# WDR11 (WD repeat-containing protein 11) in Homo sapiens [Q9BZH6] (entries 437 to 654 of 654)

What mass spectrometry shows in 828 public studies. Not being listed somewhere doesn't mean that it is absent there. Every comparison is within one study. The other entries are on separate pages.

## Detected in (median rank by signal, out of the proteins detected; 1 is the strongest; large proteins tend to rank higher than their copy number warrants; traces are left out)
- iPSC-derived neurons — no. 3500 of 7500 (4 studies, 1100 to 3600)
- lymphoma cell lines — no. 3800 of 9100 (1 study)
- iPSC-derived midbrain progenitor cells — no. 3300 of 6700 (1 study)
- glioblastoma stem cells — no. 2400 of 3400 (1 study)
- blood neutrophils — no. 2600 of 4100 (3 studies, 2000 to 2700)
- jejunal enterocytes — no. 3200 of 6200 (1 study)
- Merkel cell carcinoma xenograft tumor (Homo sapiens with Mus musculus) — no. 4200 of 11000 (1 study)
- CA1 region of hippocampus — no. 3000 of 5300 (1 study)
- A549 cells (Homo sapiens with Severe acute respiratory syndrome coronavirus 2) — no. 2800 of 4500 (3 studies, 1800 to 2900)
- medulloblastoma — no. 3600 of 7700 (2 studies, 3000 to 4300)
- lung microvascular endothelial cells — no. 2800 of 4600 (1 study)
- neuroblastoma cells — no. 2600 of 3800 (1 study)
- AMO-1 cells — no. 3000 of 5300 (1 study)
- DU145 cells — no. 3300 of 6200 (2 studies, 2500 to 4000)
- BE(2)-C cells — no. 3600 of 7400 (1 study)
- limbal epithelial stem cells — no. 2700 of 4100 (1 study)
- colorectal adenoma — no. 3000 of 5200 (2 studies, 2700 to 3400)
- mobilized peripheral blood CD34+ cells — no. 3800 of 8300 (1 study)
- induced pluripotent stem cells — no. 3700 of 7800 (11 studies, middle half 3000 to 4300)
- esophagus — no. 3300 of 5900 (2 studies, 2700 to 3800)
- iPSC-derived astrocytes — no. 3500 of 6800 (4 studies, 2500 to 3800)
- anterior lens capsule — no. 3100 of 5500 (1 study)
- SNU-387 cells — no. 3400 of 6300 (2 studies, 2200 to 4500)
- trophoblast stem cells — no. 3100 of 5200 (2 studies, 2500 to 3700)
- jejunal mucosa — no. 3400 of 6400 (1 study)
- IMR-90 cells — no. 3700 of 7500 (1 study)
- HUVEC-CS cells — no. 3300 of 5900 (1 study)
- leukemic stem/progenitor cells — no. 3800 of 7800 (1 study)
- AML cells — no. 3400 of 6000 (3 studies, 3200 to 4000)
- HEL cells — no. 3200 of 5500 (1 study)
- mammary xenograft tumor (Homo sapiens with Mus musculus) — no. 3900 of 8100 (1 study)
- OPM-2 cells — no. 3900 of 8100 (1 study)
- HMC3 cells — no. 3900 of 8100 (2 studies, 3200 to 4700)
- naive T cells — no. 3200 of 5400 (1 study)
- H9 embryonic stem cells — no. 3000 of 4600 (1 study)
- brain — no. 3300 of 5500 (2 studies, 3000 to 3500)
- brain microvascular endothelial cells — no. 3200 of 5300 (3 studies, 2400 to 3400)
- OVCAR-8 cells — no. 3500 of 6300 (2 studies, 3400 to 3600)
- oral squamous cell carcinoma — no. 3000 of 4600 (1 study)
- A375R cells — no. 3400 of 5600 (1 study)
- umbilical vein endothelial cells — no. 3500 of 5900 (3 studies, 2600 to 3600)
- ERα-CALUX cells — no. 3100 of 4700 (1 study)
- hippocampus — no. 3300 of 5300 (1 study)
- pancreatic stroma — no. 3300 of 5300 (1 study)
- H460 cells — no. 3700 of 6500 (1 study)
- neutrophils — no. 3300 of 5000 (1 study)
- MEG-01 cells — no. 3900 of 7300 (2 studies, 3800 to 4000)
- NT2-D1 cells — no. 3200 of 4800 (1 study)
- hESC-derived organoids — no. 3900 of 7200 (1 study)
- Huh7 cells — no. 4000 of 7400 (9 studies, middle half 2400 to 4400)
- colon cancer cells — no. 3700 of 6100 (1 study)
- THP-1 cells (Homo sapiens with Semliki Forest virus) — no. 3300 of 4900 (1 study)
- iPSC-derived dopaminergic neurons — no. 4400 of 8800 (1 study)
- SK-N-BE(2)-C cells — no. 3200 of 4700 (1 study)
- embryonic stem cells — no. 4000 of 7200 (5 studies, 1700 to 4400)
- Mast97 cells — no. 4400 of 8700 (1 study)
- cerebral cortex — no. 3700 of 6200 (2 studies, 3300 to 4200)
- perirhinal cortex — no. 3300 of 4900 (1 study)
- lung tumor — no. 3900 of 6600 (3 studies, 1500 to 4500)
- liver sinusoidal endothelial cells — no. 4000 of 6800 (1 study)
- medulloblastoma tumor — no. 4400 of 8300 (1 study)
- cultured adipocytes — no. 3700 of 6000 (1 study)
- CD4+CCR6- T cells — no. 3500 of 5000 (1 study)
- brain endothelial cells — no. 4500 of 8500 (1 study)
- brain organoids (Homo sapiens with Oropouche virus) — no. 3600 of 5200 (1 study)
- proximal tubular epithelial cells — no. 3900 of 6400 (1 study)
- cardiac endothelial cells — no. 4500 of 8400 (1 study)
- KCNR cells — no. 4600 of 8700 (1 study)
- temporal cortex — no. 3600 of 5300 (1 study)
- endothelial colony forming cells — no. 4500 of 8300 (1 study)
- blood outgrowth endothelial cells — no. 4500 of 8300 (1 study)
- LM3 cells — no. 3600 of 5300 (1 study)
- lung endothelial cells — no. 4600 of 8500 (1 study)
- NCI-H292 cells — no. 3800 of 6000 (1 study)
- induced hepatocytes — no. 3800 of 5900 (1 study)
- OV231 cells — no. 4200 of 7200 (1 study)
- liver endothelial cells — no. 4600 of 8400 (1 study)
- aortic smooth muscle cells — no. 3600 of 5300 (1 study)
- kidney endothelial cells — no. 4700 of 8500 (1 study)
- MAST109 cells — no. 4800 of 8700 (1 study)
- differentiated neural progenitor cells — no. 4000 of 5900 (1 study)
- telencephalic organoids — no. 4000 of 5900 (1 study)
- iPSC-derived cardiomyocytes — no. 4200 of 6500 (3 studies, 3800 to 5300)
- EGI-1 cells — no. 4000 of 5800 (1 study)
- RCC4 cells — no. 4200 of 6300 (1 study)
- WM239A cells — no. 4600 of 7200 (1 study)
- choroid plexus organoids — no. 4300 of 6300 (1 study)
- LP-1 cells — no. 4900 of 8100 (1 study)
- thoracic aorta — no. 4600 of 6800 (1 study)
- skin tumor — no. 4500 of 6500 (1 study)
- MD55A3 cells — no. 5200 of 7700 (1 study)

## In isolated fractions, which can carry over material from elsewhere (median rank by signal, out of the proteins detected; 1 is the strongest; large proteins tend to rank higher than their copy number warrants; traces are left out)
- JEG-3 cells, extracellular vesicles — no. 43 of 1600 (1 study)
- spinal cord, synaptoneurosomes — no. 210 of 5500 (1 study)
- fibroblasts, organelles — no. 520 of 6700 (1 study)
- fibroblasts, organelles (Homo sapiens with Murine respirovirus) — no. 530 of 6700 (1 study)
- JEG-3 cells, extracellular vesicles (Homo sapiens with Zika virus) — no. 270 of 1600 (1 study)
- KM12L4a cells, culture medium — no. 460 of 2700 (1 study)
- myoblasts, membranes — no. 480 of 3000 (1 study)
- Jurkat cells, extracellular vesicles — no. 690 of 3600 (1 study)
- brain white matter, myelin — no. 920 of 4600 (1 study)
- MOLM-14 cells, extracellular vesicles — no. 780 of 2800 (1 study)
- metastatic melanoma tissue, extracellular vesicles — no. 1100 of 6000 (1 study)
- A549 cells, late endosomes (Homo sapiens with Influenza A virus) — no. 1300 of 7200 (1 study)
- Huh7 cells, cytoplasm — no. 1400 of 5700 (1 study)
- foreskin fibroblasts, cytoplasm — no. 1400 of 5900 (1 study)
- fibroblasts, cytosol — no. 1500 of 6100 (1 study)
- engineered vascular tissue, ECM-enriched extract (guanidine) — no. 1700 of 7800 (1 study)
- fibroblasts, cytosol (Homo sapiens with Murine respirovirus) — no. 1500 of 5900 (1 study)
- fibroblasts, nucleus — no. 1900 of 6600 (1 study)
- fibroblasts, nucleus (Homo sapiens with Murine respirovirus) — no. 2000 of 6600 (1 study)

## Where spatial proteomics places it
- cytoplasm — MRC-5 cells
- nucleus — CFBE41o- cells

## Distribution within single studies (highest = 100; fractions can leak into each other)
- biliary tract cancer cell lines 100, pleura cancer cell lines 84, thyroid cancer cells 77, central nervous system cancer cell lines 75, down to autonomic ganglia cancer cell lines 46
- SK-BR-3 cells 100, HCC70 cells 86, MCF7 cells 82, LCC2 cells 74, down to HCC1187 cells 46
- Kasumi-1 cells 100, MOLM-13 cells 91, ME-1 cells 84, SKM-1 cells 83, down to NB4 cells 38
- TALL-104 cells 100, SUP-B15 cells 90, MN-60 cells 80, TMD5 cells 80, down to HAL-01 cells 33
- TT cells 100, COR-L24 cells 74, SU.86.86 cells 56, KYSE-270 cells 39
- iPSC-derived endothelial cells 100, HUVEC 94, induced pluripotent stem cells 35
- SNU-182 cells 100, HuH-1 cells 87, PLC/PRF/5 cells 76, SNU-387 cells 56, down to HLF cells 43
- SK-MEL-2 cells 100, A431 cells 86, MCF7 cells 84, LPS141 cells 84, down to K562 cells 30
- lung cancer cell lines culture medium 100, pancreatic cancer cell lines culture medium 67, cancer-associated fibroblasts culture medium 44, colorectal cancer cell lines culture medium 43
- SNU-182 cells 100, HuH-1 cells 88, PLC/PRF/5 cells 76, SNU-387 cells 56, down to PH5CM-LTb1 cells 30
- fractions of neural stem cells: whole 100, cytosol 90, nucleus 17
- fractions of HEK293T cells: whole 100, microsomes 82, REEP5-positive ER membrane vesicles 40
- fractions of HEK293T cells: whole 100, microsomes 97, SEC61b-positive ER membrane vesicles 49
- fractions of MDA-MB-231 cells: small extracellular vesicles 100, blebbisomes 69, motile vesicles 56, large extracellular vesicles 26

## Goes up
- 6 Gy irradiation (48 h) vs untreated, in PBRM1 knockout cells, in human 1BR3-hTERT immortalized fibroblasts: 1.3-fold (n=2)
- RTCB knockout vs non-targeting control, both pre-treated with interferon alpha, in human A549 lung adenocarcinoma cells pre-treated with interferon alpha: 1.5-fold (n=4)
- SARS-CoV-2 infection (24 h) vs mock, in human Calu-3 cells: 1.3-fold (n=3)
- day 43 vs day 0 of differentiation, in human cerebral organoids derived from stem cells: 1.5-fold (n=4)
- day 70 vs day 0 of differentiation, in human cerebral organoids derived from stem cells: 2-fold (n=4)
- day 120 vs day 0 of differentiation, in human cerebral organoids derived from stem cells: 2.1-fold (n=4)
- 96 h after BCR stimulation vs before stimulation, in primary chronic lymphocytic leukemia B cells from peripheral blood of patients, cultured ex vivo: 1.6-fold (n=6)
- cortical organoids (BrainPhys medium) vs undifferentiated iPSCs, in 10-week cortical organoids differentiated from human induced pluripotent stem cells vs human induced pluripotent stem cells (UCLiOO017-A-1 line): 1.6-fold (n=3)
- PSTK knockout vs wild type, in human HT-1080 cells: 1.9-fold (n=5)
- induced hepatocytes vs iPSCs, both control, in induced hepatocytes differentiated from human iPSCs in culture vs human induced pluripotent stem cells: 1.7-fold (n=5)
- Ngn2-induced neurons (18 days) vs hiPSCs, in human hiPSC-derived Ngn2-induced neurons vs human hiPSCs: 2-fold (n=2)
- day 1 vs day 0 of neuronal differentiation, in H9 human embryonic stem cells differentiating into induced neurons by NGN2 induction: 1.4-fold (n=2)
- day 2 vs day 0 of neuronal differentiation, in H9 human embryonic stem cells differentiating into induced neurons by NGN2 induction: 1.8-fold (n=2)
- day 4 vs day 0 of neuronal differentiation, in H9 human embryonic stem cells differentiating into induced neurons by NGN2 induction: 2-fold (n=2)
- day 6 vs day 0 of neuronal differentiation, in H9 human embryonic stem cells differentiating into induced neurons by NGN2 induction: 1.8-fold (n=2); this study has 3 more such comparisons
- ATG12 knockout vs wild type, in human H9 embryonic stem cell-derived induced neurons at day 20 of differentiation: 1.3-fold (n=4)
- day 7 of neuronal induction vs undifferentiated iPSCs, in human iPSC-derived cells carrying doxycycline-inducible NGN2, cultured feeder-free: 1.5-fold (n=3)
- iPSC-derived endothelial cells (day 21) vs undifferentiated iPSCs, in human iPSC-derived endothelial cells vs human induced pluripotent stem cells: 2.8-fold (n=3)
- day 17 of differentiation vs day 0, in human induced pluripotent stem cells differentiated into keratinocytes in culture: 1.6-fold (n=5)
- day 3 of neuronal differentiation vs undifferentiated iPSCs, in human KOLF2.1J iPSCs differentiated into neurons in culture: 1.6-fold (n=5)
- day 13 of differentiation vs day 0 iPSCs, in human Ff-I01 iPSCs differentiated into hepatocyte-like cells in 2D culture: 1.3-fold (n=3)
- day 17 of differentiation vs day 0 iPSCs, in human Ff-I01 iPSCs differentiated into hepatocyte-like cells in 2D culture: 1.9-fold (n=2)
- day 21 of differentiation vs day 0 iPSCs, in human Ff-I01 iPSCs differentiated into hepatocyte-like cells in 2D culture: 2.4-fold (n=3)
- hepatocellular carcinoma tumor vs adjacent non-tumor tissue, in liver tissue from patients with hepatocellular carcinoma: 3-fold (n=124)
- hepatocellular carcinoma tumor vs adjacent non-tumorous liver, in immune cell-depleted cell pellets (tumor, hepatocyte and stromal cells) from liver tissue of patients with hepatocellular carcinoma: 1.9-fold (n=29)
- STARD7 shRNA knockdown vs control shRNA, in human MCF7 breast cancer cells: 1.8-fold (n=3)
- palbociclib (7 days) vs DMSO, in serum-containing medium, in human MDA-MB-231 breast cancer cells: 1.5-fold (n=2)
- palbociclib (7 days) vs DMSO, serum-free medium for the last 24 h, in human MDA-MB-231 breast cancer cells: 1.3-fold (n=3)
- MDA-MB-231 triple-negative breast cancer cells vs non-tumorigenic MCF-10A cells, in human MDA-MB-231 breast cancer cells vs human MCF-10A breast epithelial cells: 7.9-fold (n=9)
- JPH203 plus MK-2206 vs JPH203 alone, in human MIA PaCa-2 pancreatic cancer cells: 1.4-fold (n=3)
- day 59 duct-like organoids vs day 13 pancreatic progenitors, in pancreatic cells differentiated in vitro from human embryonic stem cell line HUES8: 1.4-fold (n=3)
- palbociclib alone (enlarged) vs palbociclib plus Torin1 for 6 days, in human RPE1 cells arrested in G1 with palbociclib: 1.4-fold (n=3)
- retinoic acid (7 days) vs vehicle, in human SH-SY5Y neuroblastoma cells: 6.2-fold (n=3)
- SW620 vs SW480 cells, in human SW620 colorectal adenocarcinoma cells vs human SW480 colorectal adenocarcinoma cells: 1.4-fold (n=3)
- MVA infection (12 h) vs mock-infected (12 h), in PMA-differentiated human THP-1 macrophages: 1.4-fold (n=2)
- MVA infection with cytosine arabinoside (12 h) vs mock-infected (12 h), in PMA-differentiated human THP-1 macrophages: 1.4-fold (n=2)
- 2% DMSO vs N2B27 medium without DMSO, in human naive pluripotent stem cells differentiated in 2D culture toward trophectoderm: 1.6-fold
- etoposide-resistant WERI-ETOR vs parental WERI-RB1, in human WERI-RB1 retinoblastoma cells: 1.9-fold (n=5)

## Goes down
- EBV infection (4 days) vs uninfected, in primary B cells isolated from human peripheral blood and cultured: 1.4-fold (n=3)
- 24 h after induction vs uninduced, both DMSO vehicle, in chromatin fraction of human BLaER1 cells: 1.7-fold (n=3)
- IFN-gamma vs untreated, in concentrated conditioned medium of human bone marrow-derived multipotent stromal cells cultured in serum-free medium: quantified only in untreated (n=4)
- STM METTL3 inhibitor vs DMSO, in cultured human cells: 1.4-fold (n=4)
- indisulam (24 h) vs DMSO, in human HCT116 cells: 1.5-fold (n=6)
- doxycycline induction of GFP-TDP-43 wild type vs uninduced, in human HEK-293 cells with a doxycycline-inducible GFP-TDP-43 wild type transgene: 1.5-fold (n=4)
- day 60 vs day 5 of maturation, wild type, in human iPSC-derived cardiomyocytes: 15-fold (n=3)
- chronic BRAF-inhibitor resistant vs parental, both DMSO-treated, in human K029A melanoma cells: 1.5-fold (n=3)
- differentiation day 3 (72 h) vs proliferating myoblasts (day -1), in immortalized human KM155C25 skeletal muscle satellite cells: 1.3-fold (n=3)
- differentiation day 4 (96 h) vs proliferating myoblasts (day -1), in immortalized human KM155C25 skeletal muscle satellite cells: 1.4-fold (n=3)
- JPH203 vs untreated, in human MIA PaCa-2 pancreatic cancer cells: 1.5-fold (n=3)
- day 10 vs day 1 of differentiation, with IGF1, in primary human myotubes differentiated in culture from skeletal muscle myoblasts in serum-free medium: 1.9-fold (n=4)
- signet ring carcinoma cells vs non-cancerous epithelial cells, in laser-microdissected cells from formalin-fixed prostate tissue of a patient with signet ring cell carcinoma: 1.7-fold (n=3)
- temozolomide for 6 days vs untreated, in human U251 glioblastoma cells under continuous temozolomide treatment: 1.6-fold (n=5)
- H2O2 (60 min) vs untreated, in chromatin fraction of human U2OS cells: 2.8-fold (n=4)

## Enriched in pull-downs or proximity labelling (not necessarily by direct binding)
- CLN3-HA pull-down in complete medium vs control pull-down, in anti-HA immunoprecipitates from human ARPE19 cells with doxycycline-inducible CLN3-HA: 3.6-fold (n=3)
- BirA*-FLAG-HDLBP induced (doxycycline) vs uninduced, both with biotin, in streptavidin pull-downs of biotinylated proteins from human HEK293 Flp-In T-REx cells carrying BirA*-FLAG-HDLBP: quantified only in HDLBP BioID (n=2)
- TurboID-TMEM192 vs cytosolic TurboID-NES, both after starvation and replenishment, in streptavidin pull-downs of biotinylated proteins from human Flp-In T-REx 293 cells expressing TurboID fusions: 4.3-fold (n=3)
- Halo-SAP25 del110-119 pull-down vs Halo alone, in Halo-tag affinity purifications from transiently transfected human 293T cells: quantified only in SAP25 del110-119 (n=3)
- HA-GABARAP-L2 WT pull-down vs HA-only control, in anti-HA pull-downs from human HEK293T cells: quantified only in GABARAP-L2 WT (n=3)
- HA-GABARAP-L2 S87/88A pull-down vs HA-only control, in anti-HA pull-downs from human HEK293T cells: quantified only in S87/88A (n=3)
- HA-GABARAP-L2 S87/88D pull-down vs HA-only control, in anti-HA pull-downs from human HEK293T cells: quantified only in S87/88D (n=3)
- FAM134C homodimer pull-down vs Venus fragments alone, in anti-GFP pull-downs from human HEK293T cells transiently expressing split-Venus fragments: quantified only in FAM134C homodimer (n=3)
- EV RNA-tagged pull-down vs control, 3 h co-incubation, in RNA-binding protein pull-downs from human Jurkat T cells co-incubated with EVs from RBE cells: quantified only in EV RNA 3 h (n=3)
- EV RNA-tagged pull-down vs control, 5 h co-incubation, in RNA-binding protein pull-downs from human Jurkat T cells co-incubated with EVs from RBE cells: quantified only in EV RNA 5 h (n=3)
- GFP-GABARAP pull-down vs GFP-3xFLAG alone, in anti-GFP pull-downs from human MCF-7 cells expressing doxycycline-induced GFP-tagged proteins: quantified only in GABARAP (n=4)
- StcE E447D pull-down vs unenriched lysate, in StcE E447D mucin pull-downs from human OVCAR-3 ovarian cancer cell lysate vs human OVCAR-3 ovarian cancer cell lysate: 19-fold (n=3)
- GFP-LEO1 pull-down vs blocked beads, UV-irradiated cells, in GFP-Trap pull-downs from human RPE1-hTERT cells expressing GFP-LEO1: quantified only in LEO1 UV (n=4)
- GFP-FAM134B pull-down vs GFP alone, in anti-GFP pull-downs from human U2OS cells: quantified only in FAM134B DMSO (n=3)

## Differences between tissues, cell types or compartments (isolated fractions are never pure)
- late vs early endosomes, infected without amphotericin B, in Homo sapiens A549 cells: 2.2-fold higher (n=3)
- nucleus vs cytosol, resting cells, in Homo sapiens CD4+ T cells: 2.6-fold lower (n=3)
- foreskin fibroblasts vs H9 embryonic stem cells, in Homo sapiens: 1.6-fold higher (n=3)
- foreskin fibroblasts vs HS980 embryonic stem cells, in Homo sapiens: 1.6-fold higher (n=3)
- nuclear vs cytoplasmic fraction, mock-infected, in Homo sapiens foreskin fibroblasts: 2.1-fold lower (n=3)
- nuclear fraction vs cytoplasmic fraction, in Homo sapiens HEK293F cells: 2.2-fold lower (n=4)
- HT-29 cells vs iPSCs, in Homo sapiens: 1.6-fold higher (n=3)
- HUVECs vs iPSCs, in Homo sapiens: 2.4-fold higher (n=3)
- hiPS cells vs HEK293 cells, both carrying inducible KRAB-dCas9, in Homo sapiens: 3.8-fold lower (n=3)
- MoVes vs small EVs, in extracellular vesicles from human MDA-MB-231 breast cancer cells: 1.7-fold lower (n=3)
- nucleus vs whole cell input, in human neural stem cells: 4.4-fold lower (n=4)
- nucleus vs cytosol, in human neural stem cells: 4.9-fold lower (n=4)

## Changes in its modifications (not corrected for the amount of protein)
- S1216 phosphorylation (Q9BZH6): vvDD-IL2 vaccinia virus infection vs mock, in human PANC-1 pancreatic carcinoma cells: 1.3-fold higher (n=4)
- S195 phosphorylation (Q9BZH6): 10% serum (10 min) vs untreated, in human HaCaT cells: 12-fold lower (n=4)
- S205 phosphorylation (Q9BZH6): 10% serum (10 min) vs untreated, in human DLD-1 cells: 21-fold lower (n=4)
- S205 phosphorylation (Q9BZH6): tamoxifen-resistant (TAMR) vs parental, both serum-starved and unstimulated, in human MCF7 breast cancer cells: 4.9-fold higher (n=3)
- S208 phosphorylation (Q9BZH6): LB-100 (4 µM, 12 h) vs untreated, in human SW-480 colorectal adenocarcinoma cells: 2.8-fold higher (n=4)
- S402 phosphorylation (Q9BZH6): 10% serum (10 min) vs untreated, in human cardiac myocytes (HCM) in culture: 24-fold lower (n=4)
- S402 phosphorylation (Q9BZH6): cisplatin for 24 h vs untreated, V5-CT45 cells, in human OVCAR5 ovarian cancer cells: 2.4-fold lower (n=4)
- S406 phosphorylation (Q9BZH6): 30 min anti-IgM stimulation vs unstimulated, both with DMSO solvent, in human BL-2 Burkitt lymphoma cells: 1.7-fold higher (n=2)
- S645 phosphorylation (Q9BZH6): 2 µM rosiglitazone vs solvent control, in differentiated human SGBS adipocytes at day 12: 3.7-fold higher (n=4)
- T219 phosphorylation (Q9BZH6): copanlisib (24 h) vs vehicle control (24 h), in human pancreatic ductal adenocarcinoma cells: 1.7-fold higher (n=3)
- T219 phosphorylation (Q9BZH6): copanlisib plus subasumstat (24 h) vs vehicle control (24 h), in human pancreatic ductal adenocarcinoma cells: 1.8-fold higher (n=3)
- T219 phosphorylation (Q9BZH6): 4 days vs 0 min of differentiation, in human pluripotent stem cells differentiating into cerebral organoids: 1.3-fold higher (n=4)
- T599 phosphorylation (Q9BZH6): 10% serum (10 min) vs untreated, in human DLD-1 cells: 4-fold higher (n=4)